# ZEAMMB73_Zm00001d044925 CP12-1 in Zea mays [B6U3H3]

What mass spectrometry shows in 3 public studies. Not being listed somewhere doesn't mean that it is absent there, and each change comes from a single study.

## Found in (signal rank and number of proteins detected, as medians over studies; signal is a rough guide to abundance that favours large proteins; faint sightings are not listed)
* leaf (Zea mays with Bipolaris maydis): #90 of 680 (1 study)
* leaf: #660 of 1700 (1 study)

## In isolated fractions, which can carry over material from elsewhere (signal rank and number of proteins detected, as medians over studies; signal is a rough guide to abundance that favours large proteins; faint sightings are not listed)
* leaf, depleted of abundant proteins: #63 of 2100 (1 study)

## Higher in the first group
* water stress vs well-watered — leaves of drought-tolerant popcorn inbred line L71 (Zea mays var. everta) — 2x (n=3)

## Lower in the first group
* drought (10 days) vs well-watered, in inbred B73 — RuBisCO-depleted leaf extracts of maize inbred B73 — 2.2x (n=3)